# Pseudomonas aeruginosa aguB – N-carbamoylputrescine amidohydrolase

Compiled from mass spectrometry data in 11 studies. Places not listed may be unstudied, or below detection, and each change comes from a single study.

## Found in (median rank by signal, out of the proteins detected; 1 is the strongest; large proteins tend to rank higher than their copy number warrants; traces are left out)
- cultured cells (Pseudomonas aeruginosa with Pseudomonas phage WCHPA-P1)  rank 990 of 3400 (1 study)
- cultured cells (Pseudomonas aeruginosa with Pseudomonas phage phiKZ)  rank 1200 of 3000 (2 studies, 950 to 1500)
- cultured cells  rank 1400 of 3300 (7 studies, 520 to 2100)

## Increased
- Pseudomonas aeruginosa UCBPP-PA14 cells in MOPS minimal medium | nutrient-replete growth vs 48 h nitrogen starvation | 1.8x (n=4)

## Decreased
- Pseudomonas aeruginosa cultured in LB medium to early stationary phase | oxaborole-resistant mutant 5 vs wild type | 1.7x (n=4)
- Pseudomonas aeruginosa cultured in LB medium to early stationary phase | oxaborole-resistant mutant 7 vs wild type | 1.6x (n=4)
- Pseudomonas aeruginosa cultured in LB medium to early stationary phase | oxaborole-resistant mutant 10 vs wild type | 1.7x (n=4)